**NCBP2AS2, Protein NCBP2AS2 in Homo sapiens**

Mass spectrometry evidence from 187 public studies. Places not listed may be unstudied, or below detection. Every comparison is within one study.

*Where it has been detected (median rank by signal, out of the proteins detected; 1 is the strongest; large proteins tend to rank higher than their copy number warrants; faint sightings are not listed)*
• adrenal gland  #710 of 6300 (1 study)
• trophectoderm-like cells  #1500 of 8600 (1 study)
• OV231 cells  #1700 of 7200 (1 study)
• colon  #1500 of 5600 (2 studies, 630 to 2500)
• CD4+ T cells  #1900 of 7700 (1 study)
• T47D cells  #1700 of 5900 (3 studies, 1600 to 3300)
• VL-17A cells  #2200 of 6100 (1 study)
• PEO1 cells  #2300 of 6300 (1 study)
• iPSC-derived dopaminergic neurons  #3000 of 8800 (1 study)
• KM12C cells  #2700 of 6800 (1 study)
• SF188 cells  #1800 of 2800 (1 study)
• KM12SM cells  #2800 of 6700 (1 study)
• embryonic stem cells  #3000 of 7200 (1 study)
• endothelial colony forming cells  #3300 of 8300 (1 study)
• LS174T cells  #2800 of 6000 (1 study)
• MCF7 cells  #3100 of 6900 (13 studies, middle half 2000 to 3800)
• ovarian tumor  #3300 of 8100 (2 studies, 920 to 5800)
• NCI-H1975 cells  #3400 of 7900 (1 study)
• TT cells  #3500 of 8100 (1 study)
• Caco-2 cells  #2800 of 5200 (1 study)
• HCT116 cells  #3500 of 8100 (6 studies, 2100 to 5300)
• MAST109 cells  #3700 of 8700 (1 study)
• OE33 cells  #2900 of 5500 (1 study)
• OV81.2 cells  #3300 of 7200 (1 study)
• HEK293A cells  #2600 of 4400 (1 study)
• LNCaP cells  #3600 of 7800 (2 studies, 3500 to 3600)
• A2780 cells  #3500 of 7600 (2 studies, 2400 to 4600)
• Mast97 cells  #3800 of 8700 (1 study)
• K562 cells  #3400 of 7000 (9 studies, middle half 3200 to 3800)
• MIA PaCa-2 cells  #3200 of 6100 (5 studies, 2100 to 3800)
• BT-549 cells  #3500 of 7000 (1 study)
• HEL cells  #3100 of 5500 (1 study)
• rectal cancer  #2600 of 4000 (1 study)
• U2OS cells  #3700 of 7700 (4 studies, 2300 to 6500)
• H1299 cells  #3600 of 7500 (2 studies, 2900 to 4300)
• SK-MEL-147 cells  #3800 of 8000 (1 study)
• induced pluripotent stem cells  #3800 of 7900 (7 studies, 3100 to 5000)
• KM12 cells  #3500 of 6700 (1 study)
• KYSE-270 cells  #3900 of 8300 (1 study)
• CA1 region of hippocampus  #3200 of 5300 (1 study)
• BE(2)-C cells  #3800 of 7400 (1 study)
• colon cancer cells  #3400 of 6100 (1 study)
• KCNR cells  #4200 of 8700 (1 study)
• T-REx-293 cells  #4200 of 8900 (1 study)
• hippocampus  #3300 of 5300 (1 study)
• colorectal tumor  #3600 of 6300 (2 studies, 1200 to 6100)
• Hs 578T cells  #3500 of 5800 (1 study)
• glioma stem cells  #3800 of 7000 (1 study)
• SH-SY5Y cells  #4300 of 8700 (5 studies, 2400 to 6400)
• fibroblasts  #4000 of 7600 (1 study)
• 22Rv1 cells  #3600 of 6000 (5 studies, 2200 to 4300)
• LP-1 cells  #4200 of 8100 (1 study)
• A431 cells  #3700 of 6200 (2 studies, 2800 to 4600)
• MOLM-13 cells  #3800 of 6600 (2 studies, 1700 to 6000)
• BLM cells  #4100 of 7700 (1 study)
• SW620 cells  #3900 of 6800 (1 study)
• SW1463 cells  #4400 of 8600 (1 study)
• SW480 cells  #4000 of 6900 (3 studies, 2800 to 4000)
• telencephalic organoids  #3700 of 5900 (1 study)
• RKO cells  #4200 of 7400 (1 study)
• OVCAR-3 cells  #4600 of 8700 (2 studies, 2600 to 6500)
• A549 cells  #4400 of 8100 (2 studies, 3200 to 5600)
• HEK293T cells  #4200 of 7100 (6 studies, 2500 to 5900)
• HAP1 cells  #4200 of 7100 (6 studies, 3300 to 6200)
• cultured cancer cells  #4500 of 8300 (1 study)
• MV4-11 cells  #4100 of 6900 (2 studies, 2800 to 5400)
• HepG2 cells  #4500 of 8200 (8 studies, middle half 3100 to 4900)
• HT-1080 cells  #4600 of 8200 (3 studies, 2400 to 5400)
• HUVEC  #4500 of 7700 (2 studies, 2800 to 6100)
• LPS141 cells  #4600 of 8200 (1 study)
• mobilized peripheral blood CD34+ cells  #4700 of 8300 (1 study)
• H441 cells  #4600 of 7700 (2 studies, 4100 to 5000)
• LS180 cells  #5400 of 11000 (1 study)
• NCI-H2030 cells  #4600 of 7900 (1 study)
• SK-MEL-2 cells  #4200 of 6600 (1 study)
• MDA-MB-231 cells  #4100 of 6200 (5 studies, 3200 to 6400)
• iPSC-derived neurons  #4800 of 8200 (2 studies, 4000 to 5700)
• RC-K8 cells  #4700 of 7800 (1 study)
• GSC456 glioblastoma stem cells  #4500 of 7000 (1 study)
• HEK293 cells  #4800 of 7700 (11 studies, middle half 4300 to 5800)
• NCI-H929 cells  #5000 of 8500 (1 study)
• MDA-MB-468 cells  #5700 of 11000 (1 study)
• N/TERT-1 keratinocytes  #4600 of 6900 (1 study)
• JJN-3 cells  #5100 of 8400 (1 study)
• SU.86.86 cells  #4900 of 7900 (1 study)
• MD55A3 cells  #4800 of 7700 (1 study)
• SaOS-2 cells  #4600 of 7000 (1 study)
• iPSC-derived endothelial cells  #4500 of 6700 (1 study)
• valve interstitial cells  #4800 of 7600 (1 study)
• hESC-derived organoids  #4700 of 7200 (1 study)
• lung  #5200 of 8800 (1 study)
• pancreatic tumor  #4900 of 7600 (1 study)
• gastric cancer cell lines  #4900 of 7500 (1 study)
• neural stem cells  #5100 of 8400 (2 studies, 3900 to 6400)
• Jurkat cells  #5300 of 8800 (2 studies, 5000 to 5500)
• 1321N1 cells  #5900 of 11000 (1 study)
• kidney tubulointerstitium  #4700 of 6800 (1 study)
• HaCaT cells  #5200 of 8400 (1 study)
• OPM-2 cells  #5200 of 8100 (1 study)
• A549 cells (Homo sapiens with Influenza A virus)  #5400 of 8600 (1 study)
• Merkel cell carcinoma xenograft tumor (Homo sapiens with Mus musculus)  #6000 of 11000 (1 study)
• melanoma cells  #5000 of 7400 (1 study)
• PC-3 cells  #5200 of 7600 (3 studies, 3900 to 5300)
• cancer cell lines  #5100 of 7300 (1 study)
• leukemic stem/progenitor cells  #5300 of 7800 (1 study)
• MEL202 R625G-DEG cells  #5300 of 7900 (1 study)
• lentoid bodies  #5600 of 8700 (1 study)
• NCI-H660 cells  #6000 of 9500 (1 study)
• OCI-Ly1 cells  #5500 of 7900 (1 study)
• COR-L24 cells  #5900 of 8500 (1 study)
• prostate cancer cells  #6300 of 9600 (1 study)
• lymphoma cell lines  #6300 of 9100 (1 study)
• Huh7 cells  #6600 of 9500 (2 studies, 5700 to 7500)
• SK-MEL-28 cells  #7100 of 11000 (1 study)

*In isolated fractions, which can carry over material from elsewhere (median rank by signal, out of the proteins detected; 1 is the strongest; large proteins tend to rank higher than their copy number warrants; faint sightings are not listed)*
• skin, soluble ECM extract  #170 of 700 (1 study)
• cerebral cortex, microvessels  #830 of 6100 (1 study)
• K562 cells, mitochondria  #630 of 3100 (1 study)
• neuroblastoma xenograft, plasma membrane  #850 of 4500 (1 study)
• Kelly cells, plasma membrane  #940 of 3400 (1 study)

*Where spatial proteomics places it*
• mitochondrion  Flp-In 293 cells

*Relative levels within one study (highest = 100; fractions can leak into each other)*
• TT cells 100, KYSE-270 cells 89, SU.86.86 cells 43, COR-L24 cells 31
• HepG2 cells 100, HuH-1 cells 98, Hep3B cells 45, PLC/PRF/5 cells 36, down to HLF cells 7
• MCF7 cells 100, NCI-H1975 cells 87, SK-MEL-2 cells 77, SK-MEL-147 cells 66, down to Jurkat cells 22
• NOMO-1 cells 100, K562 cells 55, MOLM-16 cells 38
• fractions of MDA-MB-231 cells: motile vesicles 100, blebbisomes 51, large extracellular vesicles 10

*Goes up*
• human 22Rv1 prostate cancer cells vs human RWPE-1 benign prostate epithelial cells | 22Rv1 prostate cancer cells vs benign RWPE-1 cells, both in MEM | 4.3× (n=3)
• human A375 melanoma cells | riboflavin-deficient vs 1 µM riboflavin medium, 144 h | 2.1× (n=5)
• human A673 Ewing sarcoma cells | 3D culture vs 2D adherent culture, control shGFP cells | 1.7× (n=3)
• human ASC/TERT1 adipose-derived mesenchymal stem cells carrying an empty vector | osteogenic induction for 14 days vs growth medium (day 0), mock control cells | 28× (n=3)
• primary B cells isolated from human peripheral blood and cultured | EBV infection (2 days) vs uninfected | 2.4× (n=3)
• cultured human cancer cells | IMT1 (96 h) vs untreated | 2× (n=5)
• 10-week cortical organoids differentiated from human induced pluripotent stem cells vs human induced pluripotent stem cells (UCLiOO017-A-1 line) | cortical organoids (IDMA medium) vs undifferentiated iPSCs | quantified only in IDMA organoid (n=3)
• 10-week cortical organoids differentiated from human induced pluripotent stem cells vs human induced pluripotent stem cells (UCLiOO017-A-1 line) | cortical organoids (BrainPhys medium) vs undifferentiated iPSCs | quantified only in BrainPhys organoid (n=3)
• mitochondria isolated from human HEK293 cells | GTPBP8 knockout vs wild type | 5.1× (n=3)
• human HEK293 wild-type cells | hypoxia (1% O2, 1 week) vs normoxia (21% O2) | 1.8× (n=3)
• human HEK293T cells | chronic heat stress 39 °C for 1 day vs 37 °C, wild type | 2.6× (n=3)
• human HEK293T cells | chronic heat stress 39 °C for 4 days vs 37 °C, wild type | 1.8× (n=3)
• human Huh7 hepatoma cells | 10 mM FAC vs untreated | 1.6× (n=4)
• proliferative early-passage human IMR90 lung fibroblasts | hydrogen peroxide (2 h, lysed 24 h later) vs untreated | 2.3× (n=3)
• human induced pluripotent stem cells 201B7 vs human dermal fibroblasts HDF1388 in culture | iPSC 201B7 vs parental dermal fibroblasts | 8.2× (n=3)
• human induced pluripotent stem cells differentiated into keratinocytes in culture | day 17 of differentiation vs day 0 | 2.2× (n=5)
• human JMSU1 bladder cancer cells | erdafitinib-resistant vs parental | 1.6× (n=3)
• human LNCaP prostate cancer cells vs human RWPE-1 benign prostate epithelial cells | LNCaP prostate cancer cells vs benign RWPE-1 cells, both in MEM | 1.8× (n=3)
• early-stage non-small cell lung cancer tumours | squamous cell carcinoma vs adenocarcinoma | 1.5× (n=32)
• human MCF7 breast cancer cells | tamoxifen-resistant (TAMR) vs parental, both serum-starved and unstimulated | 2× (n=3)
• human MCF7 breast cancer cells | tamoxifen-resistant (TAMR) cells with 4-hydroxytamoxifen vs parental cells in normal medium | 2.5× (n=3)
• human MDA-MB-231 triple-negative breast cancer cells | TR-57 (150 nM, 48 h) vs DMSO vehicle | 1.7× (n=11)
• human MDA-MB-468 breast cancer cells | CD44 siRNA knockdown vs control | 1.3× (n=3)
• human PSN1 pancreatic cancer cells | JNJ-64619178 plus indisulam (96 h) vs DMSO | 1.6× (n=8)
• in vitro differentiated human SGBS adipocytes | 10 µM TCBPA vs DMSO (8 days) | 1.8× (n=4)
• human SH-SY5Y neuroblastoma cells | retinoic acid in 10% FBS for 6 days vs undifferentiated | 2.2× (n=3)
• human SH-SY5Y neuroblastoma cells | differentiation for 10 days vs undifferentiated, wild type | 2.7× (n=3)
• human UM-Chor1 chordoma cells expressing Cas9 | TBXT-inhibiting DARPin D4 vs control DARPin E3_5, both with non-targeting sgRNA | 6.1× (n=3)
• human UM-Chor1 chordoma cells expressing Cas9 | TBXT-inhibiting DARPin D4 vs control DARPin E3_5, both with IGFBP3 knockout | 2.6× (n=3)

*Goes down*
• human Calu-3 cells | SARS-CoV-2 infection (24 h) vs mock | 1.6× (n=3)
• cultured human cells | FBL knockdown vs scrambled control, 96 h | 1.7× (n=3)
• human neural stem cells differentiated in culture for 14 days vs human neural stem cells in culture | 14 days of differentiation (PBS) vs undifferentiated | 1.7× (n=3)
• patient-derived GNS166 glioma stem cells cultured as adherent neural stem cell cultures | 5 µM FRB44 vs untreated | 1.6× (n=4)
• human HCC827 lung adenocarcinoma cells | gefitinib-resistant HCC827/GR vs parental HCC827 | 1.5× (n=3)
• human HCT116 colorectal cancer cells | BRG1 knockout after 8 months vs early time point | 2.5× (n=2)
• human HEK293 cells | BI03058451 (1 µM, 24 h) vs DMSO | 1.4× (n=3)
• human HEK293 cells | cycloheximide (100 µg/ml, 24 h) vs DMSO | 1.4× (n=3)
• human HEK293 cells | CC-885 (1 µM, 24 h) vs DMSO | 1.3× (n=3)
• human HEK293 cells | AOX expression in COX6B1 knockout vs COX6B1 knockout | 2× (n=3)
• human Huh7 hepatoma cells | 10 mM FAC with copper vs 10 mM FAC alone | 1.6× (n=4)
• proliferative early-passage human IMR90 lung fibroblasts | serum starvation (0.01% FBS, 1 day) vs complete medium | 1.9× (n=3)
• H9 human embryonic stem cells differentiating into induced neurons by NGN2 induction | day 1 vs day 0 of neuronal differentiation | 1.4× (n=2)
• H9 human embryonic stem cells differentiating into induced neurons by NGN2 induction | day 2 vs day 0 of neuronal differentiation | 1.7× (n=2)
• H9 human embryonic stem cells differentiating into induced neurons by NGN2 induction | day 4 vs day 0 of neuronal differentiation | 1.7× (n=2)
• H9 human embryonic stem cells differentiating into induced neurons by NGN2 induction | day 6 vs day 0 of neuronal differentiation | 1.8× (n=2); this study has 3 more such comparisons
• human induced pluripotent stem cells differentiated into keratinocytes in culture | passage 0 vs day 17 of differentiation | 3× (n=5)
• lysosomes isolated by Lyso-IP from human K562 CRISPRi cells (total lysosomal extract) | ATP6V1E1 knockdown vs non-targeting control | 1.6× (n=3)
• human LNCaP cells | compound T (48 h) vs DMSO | 2.8× (n=3)
• human LUHMES cells differentiated towards neurons in culture | day 15 of differentiation vs day 0, wild type | 2.7× (n=3)
• human MCF7 breast cancer cells | STARD7 shRNA knockdown vs control shRNA | 2.3× (n=3)
• human RWPE-1 benign prostate epithelial cells | KSFM vs MEM culture medium in RWPE-1 cells | 1.8× (n=3)
• human SW1222 colorectal cancer cells | hypoxia vs normoxia, both at pH 7.4 | 1.8× (n=3)
• human naive pluripotent stem cells differentiated in 2D culture toward trophectoderm | 2% DMSO vs N2B27 medium without DMSO | 3.2×

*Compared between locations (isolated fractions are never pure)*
• Homo sapiens CD4+ T cells | membrane/organelle fraction vs cytosol, resting cells | 2.5× higher (n=3)
• Homo sapiens | HepG2 cells vs PH5CH hepatocytes | 3.2× higher (n=3)
• Homo sapiens | HUVECs vs iPSCs | 2.4× higher (n=3)